## Compounds identified in feces of zoo-housed Grant's zebras (Equus quagga boehmi)

Fresh feces were collected from Grant's zebras at a zoological center, kept anaerobic, suspended in buffered saline with glycerol, and frozen. Untargeted liquid chromatography–tandem mass spectrometry followed. Zebras are hindgut fermenters, and here they shared an enclosure and diet with white rhinoceroses. Compound names come from matching fragment spectra to reference libraries.

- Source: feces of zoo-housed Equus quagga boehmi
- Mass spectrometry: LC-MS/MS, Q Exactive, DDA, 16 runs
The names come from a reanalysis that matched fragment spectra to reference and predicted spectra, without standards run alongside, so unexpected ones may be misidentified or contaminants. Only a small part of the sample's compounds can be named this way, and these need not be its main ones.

- Azelaic acid [found in 16 of 16 runs]
- Glutamic acid [found in 16 of 16 runs]
- Loliolide [found in 16 of 16 runs]
- Pantothenic acid [found in 14 of 16 runs]
- Sebacic acid [found in 13 of 16 runs]
- Tetrahydroharman-3-carboxylic acid [found in 11 of 16 runs]
- Enterolactone [found in 8 of 16 runs]
- Jasmonic acid [found in 8 of 16 runs]
- Aspartic acid [found in 6 of 16 runs]
- Citrulline [found in 4 of 16 runs]
- Equol [found in 4 of 16 runs]
- Tyrosyl-proline [found in 4 of 16 runs]
- 12-Ketolithocholic acid [found in 2 of 16 runs]
- Lithocholic acid [found in 2 of 16 runs]
- Resveratrol [found in 2 of 16 runs]

Plant and microbial chemistry is well represented in this list. Equol and enterolactone are made by gut bacteria from dietary isoflavones and lignans, and jasmonic acid is a plant hormone. Loliolide comes from the breakdown of plant carotenoids. Unlike the other species, zebra samples were not tracked to individual animals, so some of the 16 samples may come from the same zebra.